# ndufb10 (NADH dehydrogenase [ubiquinone] 1 beta subcomplex subunit 10) in Danio rerio

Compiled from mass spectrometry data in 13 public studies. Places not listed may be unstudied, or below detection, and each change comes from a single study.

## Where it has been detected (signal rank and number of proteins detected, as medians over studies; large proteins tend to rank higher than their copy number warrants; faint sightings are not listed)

- heart atrium; no. 130 of 830 (1 study)
- ventricle; no. 310 of 5000 (1 study)
- atrium; no. 400 of 5300 (1 study)
- larval trunk; no. 630 of 5700 (1 study)
- embryo; no. 370 of 1500 (1 study)
- liver; no. 810 of 5200 (1 study)
- heart; no. 450 of 1200 (1 study)
- larva; no. 880 of 3700 (2 studies, 650 to 1100)
- sperm; no. 1400 of 4700 (1 study)
- PAC2 cells; no. 1600 of 6400 (1 study)
- endothelial cells; no. 930 of 2000 (1 study)
- gastrointestinal tract; no. 920 of 1700 (1 study)
- eye; no. 1300 of 2700 (1 study)

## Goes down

- day 18 (early stationary phase) vs day 7 (mid-exponential phase) — zebrafish PAC2 embryonic cell line cultured cells — 1.7× (n=3)